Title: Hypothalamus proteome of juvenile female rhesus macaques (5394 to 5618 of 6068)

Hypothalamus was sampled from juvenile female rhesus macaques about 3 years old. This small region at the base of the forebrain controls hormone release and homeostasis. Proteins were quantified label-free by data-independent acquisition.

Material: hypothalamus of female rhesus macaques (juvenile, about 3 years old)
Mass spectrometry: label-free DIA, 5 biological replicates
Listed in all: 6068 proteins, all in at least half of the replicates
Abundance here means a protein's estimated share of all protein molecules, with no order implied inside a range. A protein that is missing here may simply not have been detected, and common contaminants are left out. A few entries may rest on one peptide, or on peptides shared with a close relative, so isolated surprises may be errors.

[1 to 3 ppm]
A0A1D5Q1Q3
A0A1D5Q2V4
A0A1D5Q5Y3
A0A1D5Q647
A0A1D5Q730
A0A1D5Q8L9
A0A1D5Q9T8
A0A1D5QAG2
A0A1D5QBC4 – RNA-binding protein 3
A0A1D5QCM6
A0A1D5QIQ3
A0A1D5QIU6
A0A1D5QMP9
A0A1D5QN08
A0A1D5QNH0
A0A1D5QQI5
A0A1D5QSP8
A0A1D5QVQ6
A0A1D5QWW6
A0A1D5R1H3
A0A1D5R603
A0A1D5R749
A0A1D5R7T5
A0A1D5RL85
A0A2Z4BXJ8 – Tumor necrosis factor receptor superfamily member 5
ABCF3 – ATP-binding cassette sub-family F member 3
ADORA2A – Cytospin-A
AIFM2 – Ferroptosis suppressor protein 1
AMOT – Angiomotin
ANAPC1 – Anaphase-promoting complex subunit 1
ANAPC7 – Anaphase-promoting complex subunit 7
ANKH – ANKH inorganic pyrophosphate transport regulator
AP4S1 – AP complex subunit sigma
APOC2 – Apolipoprotein C-II
ARFGAP3 – ADP-ribosylation factor GTPase-activating protein 3
ARHGAP18 – Rho GTPase-activating protein 18
ARHGEF10L – Rho guanine nucleotide exchange factor 10-like protein
ASB1 – Ankyrin repeat and SOCS box containing 1
AUP1 – Lipid droplet-regulating VLDL assembly factor AUP1
AZI2 – 5-azacytidine-induced protein 2
B4GALNT1 – Beta-1,4 N-acetylgalactosaminyltransferase
BEGAIN – Brain enriched guanylate kinase associated
BIRC2 – Baculoviral IAP repeat containing 2
BMERB1 – BMERB domain containing 1
C1H1orf146 – BTB/POZ domain-containing protein 8
C4BPA – C4b-binding protein alpha chain
CACNB2 – Voltage-dependent L-type calcium channel subunit beta-2
CAPN7 – Calpain-7
CBLN4 – Cerebellin-4
CCDC97 – Coiled-coil domain containing 97
CD2AP – CD2 associated protein
CFAP20 – Cilia and flagella associated protein 20
CLMN – Calmin
CNKSR2 – Connector enhancer of kinase suppressor of Ras 2
COG2 – Conserved oligomeric Golgi complex subunit 2
COX3 – Cytochrome c oxidase subunit 3
CPTP – Ceramide-1-phosphate transfer protein
CSMD2 – CUB and Sushi multiple domains 2
CUL4A – Cullin-4A
DAO – D-amino-acid oxidase
DDX46 – Probable ATP-dependent RNA helicase DDX46
DENND11 – DENN domain-containing protein 11
DGKH – Diacylglycerol kinase
DHRS7B – Dehydrogenase/reductase SDR family member 7B
DHX29 – ATP-dependent RNA helicase DHX29
DOP1B – DOP1 leucine zipper like protein B
DUSP15 – Dual specificity protein phosphatase 15
DUSP22 – JNK pathway associated phosphatase
DYRK1A – Dual specificity tyrosine-phosphorylation-regulated kinase 1A
EBI3 – Ankyrin repeat domain 24
EGK_00835 – Dedicator of cytokinesis protein 7
EGK_03188 – Selenoprotein O
EGK_03921 – Rab-3A-interacting protein
EGK_05038 – Cleavage and polyadenylation specificity factor subunit 3
EGK_05097 – Vitellogenin domain-containing protein
EGK_05961 – Cathepsin F
EGK_08023 – Sedoheptulokinase
EGK_08204 – Shisa N-terminal domain-containing protein
EGK_09644 – CUGBP Elav-like family member 4
EGK_12249 – NCBP2 antisense 2 (head to head)
EGK_12806 – Metallothionein
EGK_12924 – Probable RNA polymerase II nuclear localization protein SLC7A6OS
EGK_14184 – Zinc finger CCCH-type antiviral protein 1
EGK_14763 – Antigen peptide transporter 2
EGK_14957 – Adenosine 3'-phospho 5'-phosphosulfate transporter 1
EGK_16447 – Complement component C7
EGK_17576 – Cytosolic iron-sulfur assembly component 2A
EGK_17896 – TM2 domain-containing protein 3
EGK_17933 – Tetratricopeptide repeat protein 5
EGK_18415 – Maleylacetoacetate isomerase
EGK_20633 – Histone deacetylase
EGK_20659 – Melanoma-associated antigen E1
EMC8 – ER membrane protein complex subunit 8
EVI5 – Ecotropic viral integration site 5
F2 – Prothrombin
F6RIU8
F6S1Y6
F6T381
F6YRM1
F7BC73 – 15-oxoprostaglandin 13-reductase
F7BXC4
F7CZE2
F7F0T6
F7GP58
FA2H – Fatty acid 2-hydroxylase
FERMT3 – FERM domain containing kindlin 3
FRYL – FRY like transcription coactivator
GCHFR – GTP cyclohydrolase 1 feedback regulatory protein
GLRX2 – Glutaredoxin-2, mitochondrial
GMFG – Glia maturation factor
GNRH1 – Progonadoliberin
GOLGA4 – Golgin A4
GPR89A – G protein-coupled receptor 89A
GPRASP2 – G-protein coupled receptor-associated sorting protein 2
GRAMD4 – GRAM domain-containing protein 4
GRB10 – Growth factor receptor bound protein 10
GRM4 – Glutamate metabotropic receptor 4
HERC1 – HECT-type E3 ubiquitin transferase
HEXD – Hexosaminidase D
HVCN1 – Voltage-gated hydrogen channel 1
IFI16 – Interferon gamma inducible protein 16
IFI44 – Interferon-induced protein 44
IRS4 – Insulin receptor substrate 4
ITFG2 – Integrin alpha FG-GAP repeat containing 2
JUP – Junction plakoglobin
KIF21B – Kinesin family member 21B
KPTN – Kaptin, actin binding protein
LEPROT – Leptin receptor gene-related protein
LEPROTL1 – Leptin receptor overlapping transcript-like 1
LRRC8D – Volume-regulated anion channel subunit LRRC8D
MDGA1 – MAM domain-containing glycosylphosphatidylinositol anchor protein 1
MEIKIN – Long-chain-fatty-acid--CoA ligase
MFGE8 – Milk fat globule EGF and factor V/VIII domain containing
MIA2 – Melanoma inhibitory activity protein 2
MORN4 – MORN repeat-containing protein 4
MRPL42 – Large ribosomal subunit protein mL42
MRPS15 – Small ribosomal subunit protein uS15m
MRPS35 – 28S ribosomal protein S35, mitochondrial isoform 1
MTR – Methionine synthase
MTSS1 – MTSS I-BAR domain containing 1
MX1 – Interferon-induced GTP-binding protein Mx1
NAA25 – N-alpha-acetyltransferase 25, NatB auxiliary subunit
NDOR1 – NADPH-dependent diflavin oxidoreductase 1
NFKB1 – Nuclear factor NF-kappa-B p105 subunit
NRP1 – Neuropilin
NT5C – 5'(3')-deoxyribonucleotidase, cytosolic type
NUB1 – NEDD8 ultimate buster 1
NUP153 – Nuclear pore complex protein Nup153
NUP155 – Nuclear pore complex protein Nup155
NUP205 – Nucleoporin 205
NUP214 – Nuclear pore complex protein Nup214
NUP50 – Nuclear pore complex protein Nup50
NUP62 – Nuclear pore glycoprotein p62
NUP85 – Nuclear pore complex protein Nup85
NWD2 – NACHT and WD repeat domain-containing protein 2
NYAP1 – Neuronal tyrosine phosphorylated phosphoinositide-3-kinase adaptor 1
OAS3 – 2'-5'-oligoadenylate synthase 3
PANK1 – pantothenate kinase
PARP4 – Poly [ADP-ribose] polymerase
PIK3CB – Phosphatidylinositol 4,5-bisphosphate 3-kinase catalytic subunit beta isoform
PIK3R2 – Phosphatidylinositol 3-kinase regulatory subunit beta
PISD – Phosphatidylserine decarboxylase proenzyme, mitochondrial
POLDIP3 – Polymerase delta-interacting protein 3
POLR2G – DNA-directed RNA polymerase subunit
PPIP5K2 – Inositol hexakisphosphate and diphosphoinositol-pentakisphosphate kinase
PPM1L – Protein phosphatase 1L
PXN – Paxillin
RAB11FIP2 – Rab11 family-interacting protein 2
RANGRF – Ran guanine nucleotide release factor
RAPGEF1 – CRK SH3-binding GNRP
RBM10 – RNA binding motif protein 10
RETREG1 – Reticulophagy regulator 1
RINT1 – RAD50-interacting protein 1
RIPOR1 – Rho family-interacting cell polarization regulator 1
RLX-3 – Relaxin-3
RNF181 – E3 ubiquitin-protein ligase RNF181
RPAP3 – RNA polymerase II-associated protein 3
RRAD – GTP-binding protein RAD
RTL1 – Retrotransposon Gag like 1
RUFY1 – RUN and FYVE domain-containing protein 1
RWDD3 – RWD domain containing 3
SEMA5A – Semaphorin-5A
SEPSECS – O-phosphoseryl-tRNA(Sec) selenium transferase
SEPTIN8 – Septin
SERPINF2 – Serpin family F member 2
SERPINH1 – Serpin H1
SH3BP5 – SH3 domain-binding protein 5
SIPA1L1 – Signal induced proliferation associated 1 like 1
SLC11A1 – protein-serine/threonine phosphatase
SLC7A3 – Solute carrier family 7 member 3
SLC8A3 – Solute carrier family 8 member A3
SMG5 – Nonsense-mediated mRNA decay factor
SNRK – SNF-related serine/threonine-protein kinase
SNX24 – Sorting nexin-24
SON – Protein SON isoform F
SOWAHC – Sosondowah ankyrin repeat domain family member C
SPATA2 – Spermatogenesis-associated protein 2
SPATS2L – SPATS2-like protein isoform a
SPRED2 – Sprouty-related, EVH1 domain-containing protein 2
SRRM1 – Serine and arginine repetitive matrix 1
SSU72 – RNA polymerase II subunit A C-terminal domain phosphatase SSU72
SUN1 – Sad1 and UNC84 domain containing 1
SUN2 – Sad1 and UNC84 domain containing 2
SYT17 – Synaptotagmin-17
TAB3 – TGF-beta activated kinase 1 (MAP3K7) binding protein 3
TAX1BP1 – Tax1 binding protein 1
TBC1D22A – TBC1 domain family member 22A
TDP2 – Tyrosyl-DNA phosphodiesterase 2
TGFBI – Transforming growth factor-beta-induced protein ig-h3
TLE2 – TLE family member 2, transcriptional corepressor
TMEM121B – Transmembrane protein 121B
TOR1A – Torsin
TRIP6 – Thyroid hormone receptor interactor 6
TRMT1 – tRNA (guanine(26)-N(2))-dimethyltransferase
TSPAN14 – Tetraspanin
TTBK1 – non-specific serine/threonine protein kinase
TYW5 – tRNA wybutosine-synthesizing protein 5
UGT8 – 2-hydroxyacylsphingosine 1-beta-galactosyltransferase
ULK1 – non-specific serine/threonine protein kinase
UNK – RING finger protein unkempt homolog
USP31 – ubiquitinyl hydrolase 1
UTRN – Utrophin
WDR5 – WD repeat domain 5
WDR59 – GATOR2 complex protein WDR59
YTHDF2 – YTH domain-containing family protein